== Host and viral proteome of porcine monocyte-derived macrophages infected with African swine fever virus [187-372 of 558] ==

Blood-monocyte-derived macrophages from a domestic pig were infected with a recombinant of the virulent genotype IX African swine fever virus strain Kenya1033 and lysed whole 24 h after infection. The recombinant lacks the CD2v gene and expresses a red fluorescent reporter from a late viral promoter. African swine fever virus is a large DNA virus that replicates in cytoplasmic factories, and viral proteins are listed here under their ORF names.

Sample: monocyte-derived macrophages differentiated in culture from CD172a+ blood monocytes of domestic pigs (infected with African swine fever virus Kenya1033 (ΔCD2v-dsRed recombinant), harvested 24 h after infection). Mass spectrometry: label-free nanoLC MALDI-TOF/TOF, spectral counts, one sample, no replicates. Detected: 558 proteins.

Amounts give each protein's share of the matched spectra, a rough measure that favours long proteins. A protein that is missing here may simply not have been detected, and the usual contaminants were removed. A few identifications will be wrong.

187. ENSSSCP00000049299 (ENSSSCG00000034617 ribosomal protein S27a - NCBI gene 100514637); 0.15%
188. BA71V-F334L_Ke (Kenya BA71V-F334L); 0.15%
189. BA71V-CP204L_Ke (Kenya BA71V-CP204L); 0.15%
190. ENSSSCP00000040384 (ENSSSCG00000040642 LIM and SH3 protein 1 - NCBI gene 110256017); 0.15%
191. ENSSSCP00000038227 (ENSSSCG00000038989 tyrosine 3-monooxygenase/tryptophan 5-monooxygenase activation protein epsilon - NCBI gene 100620600); 0.15%
192. ENSSSCP00000004246 (ENSSSCG00000003930 ribosomal protein S8 - NCBI gene 100516861); 0.15%
193. BA71V-A137R_Ke (Kenya BA71V-A137R); 0.15%
194. ENSSSCP00000051692 (ENSSSCG00000006995 N-acylsphingosine amidohydrolase 1 - NCBI gene 100512932); 0.15%
195. ENSSSCP00000009623 (ENSSSCG00000009019 ribosomal protein S3A - NCBI gene 414390); 0.13%
196. ENSSSCP00000028146 (ENSSSCG00000025133 integrin subunit beta 2 - NCBI gene 396943); 0.13%
197. ENSSSCP00000012901 (ENSSSCG00000012119 thymosin beta 4 X-linked - NCBI gene 733606); 0.13%
198. ENSSSCP00000044272 (ENSSSCG00000037645 coactosin like F-actin binding protein 1 - NCBI gene 100621773); 0.13%
199. ENSSSCP00000036808 (ENSSSCG00000006153 fatty acid binding protein 5 - NCBI gene 574074); 0.13%
200. ENSSSCP00000014909 (ENSSSCG00000014022 heterogeneous nuclear ribonucleoprotein H1 - NCBI gene 100519535); 0.13%
201. ENSSSCP00000022604 (ENSSSCG00000023998 proteasome 26S subunit non-ATPase 2 - NCBI gene 100627568); 0.13%
202. ENSSSCP00000012432 (ENSSSCG00000011662 coatomer protein complex subunit beta 2 - NCBI gene 100156939); 0.13%
203. ENSSSCP00000021552 (ENSSSCG00000030053 archain 1 - NCBI gene 100622860); 0.13%
204. ENSSSCP00000018680 (ENSSSCG00000017626 serine and arginine rich splicing factor 1 - NCBI gene 654327); 0.13%
205. ENSSSCP00000018229 (ENSSSCG00000017206 growth factor receptor bound protein 2 - NCBI gene 100192436); 0.13%
206. ENSSSCP00000009582 (ENSSSCG00000008980 scavenger receptor class B member 2 - NCBI gene 414407); 0.13%
207. ENSSSCP00000026311 (ENSSSCG00000029411 calpain 2 - NCBI gene 397393); 0.13%
208. ENSSSCP00000014234 (ENSSSCG00000013392 coatomer protein complex subunit beta 1 - NCBI gene 100337660); 0.13%
209. ENSSSCP00000031752 (ENSSSCG00000038359 eukaryotic translation initiation factor 5A - NCBI gene 100517970); 0.13%
210. ENSSSCP00000025103 (ENSSSCG00000036702 actinin alpha 1 - NCBI gene 100513412); 0.13%
211. ENSSSCP00000025968 (ENSSSCG00000030149 calpain small subunit 1 - NCBI gene 397587); 0.13%
212. ENSSSCP00000004169 (ENSSSCG00000027114 sterol carrier protein 2 - NCBI gene 397439); 0.13%
213. ENSSSCP00000031610 (ENSSSCG00000032241 glycoprotein nmb - NCBI gene 100049669); 0.13%
214. ENSSSCP00000042853 (ENSSSCG00000033727 glutathione peroxidase 1 - NCBI gene 397403); 0.13%
215. ENSSSCP00000027846 (ENSSSCG00000016998 nucleophosmin 1 - NCBI gene 100525313); 0.13%
216. RPS18 (Small ribosomal subunit protein uS13); 0.13%
217. ENSSSCP00000006473 (ENSSSCG00000006063 poly(A) binding protein cytoplasmic 1 - NCBI gene 100153958); 0.13%
218. HADHA (Trifunctional enzyme subunit alpha, mitochondrial); 0.13%
219. ENSSSCP00000011630 (ENSSSCG00000010908 protein tyrosine phosphatase receptor type C - NCBI gene 100522631); 0.13%
220. ENSSSCP00000014384 (ENSSSCG00000013538 KH-type splicing regulatory protein - NCBI gene 100516780); 0.13%
221. ATP2A2 (Sarcoplasmic/endoplasmic reticulum calcium ATPase 2); 0.13%
222. ENSSSCP00000037770 (ENSSSCG00000029785 ribosomal protein S9 - NCBI gene 100622613); 0.13%
223. ENSSSCP00000042722 (ENSSSCG00000031487 lymphocyte specific protein 1 - NCBI gene 110259215); 0.13%
224. ENSSSCP00000046638 (ENSSSCG00000001400 DExD-box helicase 39B - NCBI gene 448813); 0.13%
225. ENSSSCP00000020540 (ENSSSCG00000029256 aldo-keto reductase family 1 member A1 - NCBI gene 396924); 0.13%
226. BA71V-E146L_Ke (Kenya BA71V-E146L); 0.13%
227. BA71V-E165R_Ke (Kenya BA71V-E165R); 0.13%
228. ENSSSCP00000012310 (ENSSSCG00000011552 actin related protein 2/3 complex subunit 4 - NCBI gene 100155875); 0.13%
229. BA71V-NP419L_Ke (Kenya BA71V-NP419L); 0.13%
230. MGF_100-3L_Ke (Kenya MGF_100-3L); 0.13%
231. ENSSSCP00000024517 (ENSSSCG00000025537 protein tyrosine phosphatase non-receptor type 6 - NCBI gene 100171389); 0.13%
232. ENSSSCP00000004085 (ENSSSCG00000003776 acyl-CoA dehydrogenase medium chain - NCBI gene 397104); 0.13%
233. ENSSSCP00000001238 (ENSSSCG00000032609 histone H2A type 1-like - NCBI gene 100154071); 0.13%
234. ENSSSCP00000004124 (ENSSSCG00000003812 phosphoglucomutase 1 - NCBI gene 397566); 0.13%
235. ENSSSCP00000007416 (ENSSSCG00000006954 eukaryotic translation elongation factor 1 delta - NCBI gene 100737048); 0.13%
236. ENSSSCP00000042515 (ENSSSCG00000034072 of 2 Hsap:heat shock protein 90 beta family member 1 - HGNC:12028); 0.13%
237. ENSSSCP00000017733 (ENSSSCG00000016743 oxoglutarate dehydrogenase - NCBI gene 100515636); 0.13%
238. ENSSSCP00000013824 (ENSSSCG00000012999 calpain 1 - NCBI gene 397027); 0.13%
239. ENSSSCP00000026357 (ENSSSCG00000021067 biliverdin reductase B - NCBI gene 100625219); 0.13%
240. ENSSSCP00000007918 (ENSSSCG00000007431 cathepsin A - NCBI gene 100156798); 0.13%
241. BA71V-F778R_Ke (Kenya BA71V-F778R); 0.11%
242. ENSSSCP00000000527 (ENSSSCG00000000496 chaperonin containing TCP1 subunit 2 - NCBI gene 100157776); 0.11%
243. ENSSSCP00000000266 (ENSSSCG00000000251 keratin 1 - NCBI gene 100049664); 0.11%
244. ENSSSCP00000038299 (ENSSSCG00000032166 ATP synthase peripheral stalk subunit d - NCBI gene 100512624); 0.11%
245. BA71V-H171R_Ke (Kenya BA71V-H171R); 0.11%
246. BA71V-B438L_Ke (Kenya BA71V-B438L); 0.11%
247. BA71V-H359L_Ke (Kenya BA71V-H359L); 0.11%
248. ENSSSCP00000046769 (ENSSSCG00000006899 ribosomal protein L5 - NCBI gene 100135671); 0.11%
249. ENSSSCP00000003296 (ENSSSCG00000003042 ribosomal protein S19 - NCBI gene 100518254); 0.11%
250. ENSSSCP00000004324 (ENSSSCG00000004002 ribosomal protein S5 - NCBI gene 100517165); 0.11%
251. ENSSSCP00000008902 (ENSSSCG00000008339 glutamine--fructose-6-phosphate transaminase 1 - NCBI gene 397209); 0.11%
252. ENSSSCP00000052582 (ENSSSCG00000034448 ribosomal protein L13a - NCBI gene 780432); 0.11%
253. ENSSSCP00000018877 (ENSSSCG00000017817 pre-mRNA processing factor 8 - NCBI gene 100526074); 0.11%
254. ENSSSCP00000021740 (ENSSSCG00000026724 phospholipase B domain containing 1 - NCBI gene 100155493); 0.11%
255. ENSSSCP00000047297 (ENSSSCG00000038943 target of myb1 membrane trafficking protein - NCBI gene 100624208); 0.11%
256. ENSSSCP00000044679 (ENSSSCG00000039222 brain abundant membrane attached signal protein 1 - NCBI gene 100522108); 0.11%
257. ENSSSCP00000001699 (ENSSSCG00000001564 serine and arginine rich splicing factor 3 - NCBI gene 100739153); 0.11%
258. ENSSSCP00000008865 (ENSSSCG00000008303 chaperonin containing TCP1 subunit 7 - NCBI gene 100322871); 0.11%
259. ENSSSCP00000002037 (ENSSSCG00000001862 electron transfer flavoprotein subunit alpha - NCBI gene 396615); 0.11%
260. BA71V-M1249L_Ke (Kenya BA71V-M1249L); 0.11%
261. MIF (Macrophage migration inhibitory factor); 0.11%
262. ENSSSCP00000009573 (ENSSSCG00000008971 USO1 vesicle transport factor - NCBI gene 100511575); 0.11%
263. HEBP1 (Heme-binding protein 1); 0.11%
264. ENSSSCP00000026977 (ENSSSCG00000022742 peroxiredoxin 6 - NCBI gene 399538); 0.11%
265. ENSSSCP00000010673 (ENSSSCG00000032165 ATP synthase membrane subunit DAPIT - NCBI gene 100520866); 0.11%
266. ENSSSCP00000049771 (ENSSSCG00000040981 glia maturation factor gamma - NCBI gene 100515973); 0.11%
267. ENSSSCP00000021299 (ENSSSCG00000022404 solute carrier family 3 member 2 - NCBI gene 100144589); 0.11%
268. ENSSSCP00000032453 (ENSSSCG00000036592 serine and arginine rich splicing factor 2 - NCBI gene 768117); 0.11%
269. ENSSSCP00000030314 (ENSSSCG00000012974 cofilin 1 - NCBI gene 445532); 0.11%
270. ENSSSCP00000017862 (ENSSSCG00000016857 DAB adaptor protein 2 - NCBI gene 100519746); 0.11%
271. ENSSSCP00000014443 (ENSSSCG00000013592 ELAV like RNA binding protein 1 - NCBI gene 100337681); 0.11%
272. ENSSSCP00000011985 (ENSSSCG00000011237 programmed cell death 6 interacting protein - NCBI gene 100512811); 0.11%
273. SDHA (Succinate dehydrogenase [ubiquinone] flavoprotein subunit, mitochondrial); 0.11%
274. ENSSSCP00000027504 (ENSSSCG00000022005 sideroflexin 3 - NCBI gene 100154194); 0.11%
275. ENSSSCP00000004891 (ENSSSCG00000004537 thioredoxin like 1 - NCBI gene 100512385); 0.11%
276. ENSSSCP00000028230 (ENSSSCG00000022080 ras homolog family member A - NCBI gene 396849); 0.11%
277. ENSSSCP00000052080 (ENSSSCG00000014292 zinc finger CCHC-type containing 10 - NCBI gene 100524672); 0.11%
278. ENSSSCP00000057921 (ENSSSCG00000032467 RAB5C member RAS oncogene family - NCBI gene 100523862); 0.11%
279. ENSSSCP00000019602 (ENSSSCG00000025928 ribosomal protein L18 - NCBI gene 100738912); 0.11%
280. ENSSSCP00000002026 (ENSSSCG00000001852 isocitrate dehydrogenase (NADP(+)) 2 mitochondrial - NCBI gene 397603); 0.11%
281. ENSSSCP00000003790 (ENSSSCG00000003491 aldo-keto reductase family 7 member A2 - NCBI gene 100511331); 0.11%
282. ENSSSCP00000013421 (ENSSSCG00000012623 solute carrier family 25 member 5 - NCBI gene 100158185); 0.11%
283. ENSSSCP00000017010 (ENSSSCG00000016057 signal transducer and activator of transcription 1 - NCBI gene 396655); 0.11%
284. ENSSSCP00000025647 (ENSSSCG00000030653 glucosidase II alpha subunit - NCBI gene 396938); 0.11%
285. ENSSSCP00000044965 (ENSSSCG00000034151 arginyl aminopeptidase - NCBI gene 100524577); 0.11%
286. ENSSSCP00000010484 (ENSSSCG00000009821 actin related protein 2/3 complex subunit 3 - NCBI gene 100154518); 0.11%
287. ENSSSCP00000000897 (ENSSSCG00000000843 thioredoxin reductase 1 - NCBI gene 396681); 0.11%
288. ENSSSCP00000015218 (ENSSSCG00000014307 H2A histone family member Y - NCBI gene 100512769); 0.11%
289. ENSSSCP00000007190 (ENSSSCG00000006740 ATPase Na+/K+ transporting subunit alpha 1 - NCBI gene 397481); 0.11%
290. ENSSSCP00000014130 (ENSSSCG00000013297 CD44 molecule (Indian blood group) - NCBI gene 100525150); 0.11%
291. ENSSSCP00000011378 (ENSSSCG00000010679 eukaryotic translation initiation factor 3 subunit A - NCBI gene 100156570); 0.11%
292. ENSSSCP00000013737 (ENSSSCG00000012920 coronin 1B - NCBI gene 100511677); 0.11%
293. ENSSSCP00000014965 (ENSSSCG00000014073 hexosaminidase subunit beta - NCBI gene 396958); 0.11%
294. ENSSSCP00000022897 (ENSSSCG00000028197 phosphofructokinase liver type - NCBI gene 100621757); 0.11%
295. ENSSSCP00000012187 (ENSSSCG00000011435 toll like receptor 9 - NCBI gene 397007); 0.11%
296. ENSSSCP00000001659 (ENSSSCG00000001528 ribosomal protein S10 - NCBI gene 100155444); 0.11%
297. ENSSSCP00000003997 (ENSSSCG00000003691 myosin regulatory light chain 12B - NCBI gene 414399); 0.11%
298. ENSSSCP00000046854 (ENSSSCG00000032397 lamin B receptor - NCBI gene 110255643); 0.11%
299. ARG1 (Arginase-1); 0.11%
300. ENSSSCP00000005025 (ENSSSCG00000004666 sulfide quinone oxidoreductase - NCBI gene 100154990); 0.11%
301. ENSSSCP00000009276 (ENSSSCG00000008701 LDL receptor related protein associated protein 1 - NCBI gene 399654); 0.11%
302. ENSSSCP00000017242 (ENSSSCG00000016275 nucleolin - NCBI gene 100737210); 0.11%
303. ENSSSCP00000030729 (ENSSSCG00000028553 interleukin enhancer binding factor 2 - NCBI gene 100154734); 0.11%
304. ENSSSCP00000034755 (ENSSSCG00000036501 WD repeat domain 1 - NCBI gene 100622706); 0.11%
305. ENSSSCP00000051116 (ENSSSCG00000039390 eukaryotic translation initiation factor 3 subunit B - HGNC:3280); 0.11%
306. ENSSSCP00000058218 (ENSSSCG00000038950 valyl-tRNA synthetase - NCBI gene 100270813); 0.11%
307. ENSSSCP00000024145 (ENSSSCG00000033697 ribosomal protein S2 - NCBI gene 100624157); 0.11%
308. ENSSSCP00000006947 (ENSSSCG00000006520 secretory carrier membrane protein 3 - NCBI gene 100152731); 0.11%
309. ENSSSCP00000019235 (ENSSSCG00000025109 phospholipase D family member 3 - NCBI gene 100625322); 0.11%
310. ENSSSCP00000008483 (ENSSSCG00000007944 mitochondrial import inner membrane translocase subunit TIM16 - NCBI gene 100513346); 0.11%
311. ENSSSCP00000020307 (ENSSSCG00000030415 dipeptidyl peptidase 3 - NCBI gene 100519350); 0.11%
312. ENSSSCP00000021676 (ENSSSCG00000026761 chaperonin containing TCP1 subunit 8 - NCBI gene 100623886); 0.11%
313. ENSSSCP00000022207 (ENSSSCG00000028522 keratin 10 - NCBI gene 100519971); 0.11%
314. ENSSSCP00000026953 (ENSSSCG00000037030 ribosomal protein L15 - NCBI gene 100620094); 0.11%
315. ENSSSCP00000022554 (ENSSSCG00000029034 cytochrome c oxidase subunit 4 isoform 1 mitochondrial - NCBI gene 100624067); 0.11%
316. ENSSSCP00000015844 (ENSSSCG00000014924 cathepsin C - NCBI gene 100522387); 0.085%
317. ENSSSCP00000017239 (ENSSSCG00000016272 proteasome 26S subunit non-ATPase 1 - NCBI gene 100153828); 0.085%
318. ENSSSCP00000013646 (ENSSSCG00000012836 adaptor related protein complex 2 subunit alpha 2 - NCBI gene 100513262); 0.085%
319. ENSSSCP00000017443 (ENSSSCG00000016461 zyxin - NCBI gene 100524720); 0.085%
320. ENSSSCP00000027026 (ENSSSCG00000024974 ribosomal protein L13 - NCBI gene 100628232); 0.085%
321. ENSSSCP00000010408 (ENSSSCG00000009746 RAN member RAS oncogene family - NCBI gene 397655); 0.085%
322. ENSSSCP00000026229 (ENSSSCG00000027257 proteasome subunit beta 1 - NCBI gene 100621969); 0.085%
323. ENSSSCP00000031364 (ENSSSCG00000034758 pyridoxal kinase - NCBI gene 396983); 0.085%
324. ENSSSCP00000043781 (ENSSSCG00000000767 ATPase H+ transporting V1 subunit E1 - NCBI gene 100156112); 0.085%
325. ENSSSCP00000057364 (ENSSSCG00000031299 trans-2 3-enoyl-CoA reductase - NCBI gene 100515709); 0.085%
326. ENSSSCP00000037103 (ENSSSCG00000035768 ribosomal protein S15a - NCBI gene 100626041); 0.085%
327. ENSSSCP00000011774 (ENSSSCG00000011038 mannose receptor C-type 1 - NCBI gene 445003); 0.085%
328. ENSSSCP00000003318 (ENSSSCG00000003064 ETHE1 persulfide dioxygenase - NCBI gene 106504117); 0.085%
329. ENSSSCP00000043342 (ENSSSCG00000032067 adenylate kinase 2 - NCBI gene 100620859); 0.085%
330. ENSSSCP00000007723 (ENSSSCG00000007253 microtubule associated protein RP/EB family member 1 - NCBI gene 733687); 0.085%
331. BA71V-H124R_Ke (Kenya BA71V-H124R); 0.085%
332. ENSSSCP00000034019 (ENSSSCG00000040710 surfeit 4 - NCBI gene 100623620); 0.085%
333. ENSSSCP00000033141 (ENSSSCG00000039758 nmrA-like family domain-containing protein 1 - NCBI gene 110256379); 0.085%
334. EIF4A3 (Eukaryotic initiation factor 4A-III); 0.085%
335. FH (Fumarate hydratase, mitochondrial); 0.085%
336. ENSSSCP00000024131 (ENSSSCG00000024413 protein phosphatase 2 scaffold subunit Aalpha - NCBI gene 397088); 0.085%
337. ENSSSCP00000022446 (ENSSSCG00000028431 hydroxysteroid 17-beta dehydrogenase 4 - NCBI gene 397574); 0.085%
338. ENSSSCP00000001683 (ENSSSCG00000001549 FKBP prolyl isomerase 5 - NCBI gene 100155423); 0.085%
339. ENSSSCP00000018537 (ENSSSCG00000017489 proteasome 26S subunit non-ATPase 3 - NCBI gene 100512253); 0.085%
340. ENSSSCP00000017711 (ENSSSCG00000016721 drebrin like - NCBI gene 100524413); 0.085%
341. ENSSSCP00000017433 (ENSSSCG00000016451 GTPase IMAP family member 1 - NCBI gene 100519177); 0.085%
342. ENSSSCP00000016631 (ENSSSCG00000015689 aspartyl-tRNA synthetase - NCBI gene 100524908); 0.085%
343. ENSSSCP00000014402 (ENSSSCG00000013553 vav guanine nucleotide exchange factor 1 - NCBI gene 100519821); 0.085%
344. ENSSSCP00000051362 (ENSSSCG00000040929 tumor protein translationally-controlled 1 - NCBI gene 397664); 0.085%
345. ENSSSCP00000055095 (ENSSSCG00000037131 clathrin light chain A - NCBI gene 100187581); 0.085%
346. ENSSSCP00000005322 (ENSSSCG00000004945 ribosomal protein L4 - NCBI gene 100038029); 0.085%
347. ENSSSCP00000006369 (ENSSSCG00000005959 family with sequence similarity 49 member B - NCBI gene 100157574); 0.085%
348. ENSSSCP00000033484 (ENSSSCG00000000288 heterogeneous nuclear ribonucleoprotein A1 - NCBI gene 768103); 0.085%
349. ENSSSCP00000006950 (ENSSSCG00000006522 glucosylceramidase beta - NCBI gene 449572); 0.085%
350. ENSSSCP00000048349 (ENSSSCG00000039745 heme oxygenase 1 - NCBI gene 445512); 0.085%
351. BA71V-A240L_Ke (Kenya BA71V-A240L); 0.085%
352. BA71V-E296R_Ke (Kenya BA71V-E296R); 0.085%
353. BA71V-E301R_Ke (Kenya BA71V-E301R); 0.085%
354. BA71V-I73R_Ke (Kenya BA71V-I73R); 0.085%
355. BA71V-M448R_Ke (Kenya BA71V-M448R); 0.085%
356. BA71V-NP868R_Ke (Kenya BA71V-NP868R); 0.085%
357. ENSSSCP00000007864 (ENSSSCG00000007381 tyrosine 3-monooxygenase/tryptophan 5-monooxygenase activation protein beta - NCBI gene 100153160); 0.085%
358. ENSSSCP00000001581 (ENSSSCG00000026951 proteasome subunit beta 8 - NCBI gene 396975); 0.085%
359. ENSSSCP00000002190 (ENSSSCG00000002004 proteasome activator subunit 2 - NCBI gene 397522); 0.085%
360. ENSSSCP00000007285 (ENSSSCG00000006830 proteasome subunit alpha 5 - NCBI gene 497063); 0.085%
361. ENSSSCP00000008829 (ENSSSCG00000022786 mannosyl-oligosaccharide glucosidase - NCBI gene 100513204); 0.085%
362. ENSSSCP00000012377 (ENSSSCG00000011613 histone H1x - NCBI gene 100516295); 0.085%
363. ENSSSCP00000010514 (ENSSSCG00000009851 phosphatidylethanolamine binding protein 1 - NCBI gene 100518336); 0.085%
364. ENSSSCP00000009105 (ENSSSCG00000008540 protein phosphatase 1 catalytic subunit beta - NCBI gene 397378); 0.085%
365. ENSSSCP00000014220 (ENSSSCG00000013381 ribosomal protein S13 - NCBI gene 100513520); 0.085%
366. ENSSSCP00000012109 (ENSSSCG00000011356 cytochrome b-c1 complex subunit 1 mitochondrial - NCBI gene 100156879); 0.085%
367. ENSSSCP00000018597 (ENSSSCG00000017549 prohibitin - NCBI gene 100524707); 0.085%
368. ENSSSCP00000020707 (ENSSSCG00000020808 chaperonin containing TCP1 subunit 6A - NCBI gene 102163415); 0.085%
369. ENSSSCP00000002653 (ENSSSCG00000002452 legumain - NCBI gene 100154477); 0.085%
370. ENSSSCP00000032808 (ENSSSCG00000036013 trypsinogen - NCBI gene 100302368); 0.085%
371. ENSSSCP00000027815 (ENSSSCG00000004199 erythrocyte membrane protein band 4.1 like 2 - NCBI gene 100524836); 0.085%
372. ENSSSCP00000029555 (ENSSSCG00000012703 RNA binding motif protein X-linked - NCBI gene 100158042); 0.085%